Gfi1 – Zinc finger protein Gfi-1 in Mus musculus

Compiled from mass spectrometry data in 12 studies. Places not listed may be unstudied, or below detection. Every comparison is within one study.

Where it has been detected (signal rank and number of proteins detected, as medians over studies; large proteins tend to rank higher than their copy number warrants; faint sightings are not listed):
* blood progenitor cells  rank 4000 of 8300 (1 study)
* B cells  rank 3900 of 7500 (1 study)
* mast cells  rank 3800 of 6600 (1 study)
* thymus  rank 5000 of 7900 (2 studies, 4900 to 5100)
* hematopoietic progenitor cells  rank 4600 of 6600 (1 study)
* Th2 cells  rank 4900 of 7200 (2 studies, 4800 to 4900)

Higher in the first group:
* primary B cells from mouse lymph nodes; activated vs naive: quantified only in Activated control (n=3)
* B cells purified from lymph nodes of adult C57BL/6 mice; anti-CD40 + IL-4 (40 h) vs naive: quantified only in CD40 + IL-4 (n=3)
* B cells purified from lymph nodes of adult C57BL/6 mice; anti-IgM + anti-CD40 + IL-4 (40 h) vs naive: quantified only in IgM + CD40 + IL-4 (n=3)
* B cells purified from lymph nodes of adult C57BL/6 mice; anti-IgM + IL-4 (40 h) vs naive: quantified only in IgM + IL-4 (n=3)
* primary CD4+ T cells from mice transduced with an empty vector; CD3/CD28 activation for 24 h vs non-stimulated, empty vector: 1.6× (n=4)
* CD8+ T cells from wild-type mice; CD3/CD28 stimulation for 48 h vs not stimulated, Foxk1 knockout: 4.2× (n=4)

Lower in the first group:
* splenic follicular B cells from mice, sorted and activated in culture with anti-IgM and IL-4 for 24 h; Myc knockout vs control: quantified only in Control (n=3)
* FACS-sorted blood progenitor cells from mice; GATA-2 -77 enhancer mutant vs wild type: 2.8× (n=3)
* medium conditioned for 24 h by gonadal white adipose tissue adipocytes from high-fat-diet-fed mice; medium from Atg7 knockout adipocytes vs medium from wild type adipocytes, both on high-fat diet: 3.5× (n=4)
* cultured primary mouse mast cells; IL-4 and IL-33 vs untreated: 2.6× (n=4)
* cultured primary mouse mast cells; IgE, IL-4 and IL-33 vs untreated: 3× (n=4)